## PPL, Periplakin, Macaca mulatta

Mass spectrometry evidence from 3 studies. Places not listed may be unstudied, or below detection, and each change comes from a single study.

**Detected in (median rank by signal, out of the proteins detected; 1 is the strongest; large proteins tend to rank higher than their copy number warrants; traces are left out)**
- facial skin [rank 300 of 3400 (1 study)]
- lung [rank 680 of 6200 (1 study)]
- thyroid gland [rank 1000 of 5000 (1 study)]
- fallopian tube [rank 1900 of 6400 (1 study)]
- femoral artery [rank 2000 of 3500 (1 study)]
- pituitary gland [rank 2900 of 7200 (1 study)]
- kidney [rank 2700 of 5900 (1 study)]
- duodenum [rank 2700 of 5900 (1 study)]
- carotid artery [rank 2500 of 4500 (1 study)]
- aortic arch [rank 3000 of 4800 (1 study)]
- liver [rank 3200 of 4900 (1 study)]
- skin of back [rank 3400 of 5300 (1 study)]
- adrenal gland [rank 4300 of 7100 (1 study)]

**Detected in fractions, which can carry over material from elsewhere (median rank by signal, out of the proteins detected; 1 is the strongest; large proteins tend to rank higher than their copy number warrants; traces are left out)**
- amniotic fluid, depleted of abundant proteins [rank 290 of 1300 (1 study)]

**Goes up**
- albumin-depleted amniotic fluid from pregnant rhesus macaques; gestation day 110 vs day 85: 2.3x (n=7)
- lens nucleus of female rhesus macaques; water-insoluble vs water-soluble fraction, young: quantified only in young insoluble (n=4)

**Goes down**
- albumin-depleted amniotic fluid from pregnant rhesus macaques; gestation day 135 vs day 110: 1.9x (n=7)